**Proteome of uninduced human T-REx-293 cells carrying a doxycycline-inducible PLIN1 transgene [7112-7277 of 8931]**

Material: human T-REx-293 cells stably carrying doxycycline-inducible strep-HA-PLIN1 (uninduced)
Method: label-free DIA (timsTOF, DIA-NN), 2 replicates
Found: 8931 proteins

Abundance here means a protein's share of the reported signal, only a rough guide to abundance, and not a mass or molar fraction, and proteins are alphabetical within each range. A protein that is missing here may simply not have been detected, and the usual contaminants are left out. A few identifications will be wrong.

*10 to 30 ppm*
ADARB1 [P78563]
ADAT2 [Q7Z6V5]
AGAP1 [Q9UPQ3]
AKAP10 [O43572]
AMACR [Q9UHK6]
AMD1 [P17707]
AMN1 [Q8IY45]
ANKRD54 [Q6NXT1]
APOBEC3F [Q8IUX4]
ASL [P04424]
ASMTL [O95671]
AVEN [Q9NQS1]
BEND7 [Q8N7W2]
BICD1 [Q96G01]
C15orf39 [Q6ZRI6]
C2orf76 [Q3KRA6]
C3orf38 [Q5JPI3]
CA12 [O43570]
CABIN1 [Q9Y6J0]
CAPN15 [O75808]
CCDC28A [Q8IWP9]
CCNE1 [P24864]
CD302 [Q8IX05]
CEP128 [Q6ZU80]
CHM [P24386]
CHURC1 [Q8WUH1]
CIB1 [Q99828]
CMTR2 [Q8IYT2]
COBLL1 [Q53SF7]
CRAMP1 [Q96RY5]
CRELD1 [Q96HD1]
CTDSP1 [Q9GZU7]
CYHR1 [Q6ZMK1]
CYP2J2 [P51589]
DCBLD2 [Q96PD2]
DEPDC1 [Q5TB30]
DGAT1 [O75907]
DHRS4L2 [Q6PKH6]
DNAJC25 [Q9H1X3]
DNMT3B [Q9UBC3]
DPP8 [Q6V1X1]
DRAM2 [Q6UX65]
DUSP14 [O95147]
DYRK2 [Q92630]
EME1 [Q96AY2]
EPHX2 [P34913]
EVI5 [O60447]
FAAP100 [Q0VG06]
FBXW5 [Q969U6]
FEZ2 [Q9UHY8]
FHIP2A [Q5W0V3]
FOXP1 [Q9H334]
FUT11 [Q495W5]
GAS2L3 [Q86XJ1]
GFOD2 [Q3B7J2]
GLRX2 [Q9NS18]
GNB5 [O14775]
GNPTG [Q9UJJ9]
GPC3 [P51654]
GPC6 [Q9Y625]
GUCY2C [P25092]
GZF1 [Q9H116]
HCLS1 [P14317]
HERC3 [Q15034]
HOXB8/HOXC8 [P17481]
IFT122 [Q9HBG6]
ITGA3 [P26006]
JAG2 [Q9Y219]
KBTBD4 [Q9NVX7]
KCTD18 [Q6PI47]
KIF5A [Q12840]
LAMA5 [O15230]
LCOR [Q96JN0]
LHPP [Q9H008]
LYSMD1 [Q96S90]
MARF1 [Q9Y4F3]
MED13L [Q71F56]
MED9 [Q9NWA0]
MEF2A/MEF2C/MEF2D [Q02078]
MEIS1/MEIS2 [O00470]
MFSD9 [Q8NBP5]
MLKL [Q8NB16]
MMADHC [Q9H3L0]
MRC2 [Q9UBG0]
MRFAP1L2 [B2RBV5]
MTIF3 [Q9H2K0]
MYH7 [P12883]
MYO5C [Q9NQX4]
MYOF [Q9NZM1]
NEBL [O76041]
NEIL2 [Q969S2]
NETO2 [Q8NC67]
NFE2L1 [Q14494]
NIN [Q8N4C6]
NSMAF [Q92636]
ORAI1 [Q96D31]
PAQR3 [Q6TCH7]
PARP14 [Q460N5]
PASK [Q96RG2]
PCTP [Q9UKL6]
PEX10 [O60683]
PEX2 [P28328]
PHLDB1 [Q86UU1]
PIK3CA [P42336]
PLCD3 [Q8N3E9]
PLPP1 [O14494]
PMAIP1 [Q13794]
PNMA1 [Q8ND90]
POMT1 [Q9Y6A1]
PRKCZ [Q05513]
PTEN [P60484]
RAB20 [Q9NX57]
RCAN1 [P53805]
REXO1 [Q8N1G1]
RGS7 [P49802]
RND3 [P61587]
RTKN2 [Q8IZC4]
RWDD2A [Q9UIY3]
SCAI [Q8N9R8]
SEMA4C [Q9C0C4]
SEMA6A [Q9H2E6]
SENP2 [Q9HC62]
SIK2 [Q9H0K1]
SLC25A51 [Q9H1U9]
SLC38A10 [Q9HBR0]
SLX4 [Q8IY92]
SMUG1 [Q53HV7]
SNX24 [Q9Y343]
SNX25 [Q9H3E2]
SPINDOC [Q9BUA3]
SPPL2B [Q8TCT7]
SPTB [P11277]
STK25 [O00506]
STK33 [Q9BYT3]
STRADA [Q7RTN6]
SYBU [Q9NX95]
TAF1C [Q15572]
TBX3 [O15119]
TCF7L2 [Q9NQB0]
TEX2 [Q8IWB9]
TMBIM1 [Q969X1]
TMEM120A [Q9BXJ8]
TMEM35B [Q8NCS4]
TMOD1 [P28289]
TMUB2 [Q71RG4]
TTC12 [Q9H892]
TUBE1 [Q9UJT0]
TUT1 [Q9H6E5]
UNC13B [O14795]
UNC93B1 [Q9H1C4]
USP42 [Q9H9J4]
USP46 [P62068]
WASF3 [Q9UPY6]
WASH3P/WASH2P [C4AMC7]
YAE1 [Q9NRH1]
YY1AP1 [Q9H869]
ZC3HAV1L [Q96H79]
ZDHHC17 [Q8IUH5]
ZNF184 [Q99676]
ZNF239 [Q16600]
ZNF511 [Q8NB15]
ZNF639 [Q9UID6]
ZNF668 [Q96K58]
ZNF8 [P17098]
ZSWIM7 [Q19AV6]

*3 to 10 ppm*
SNX13 [Q9Y5W8]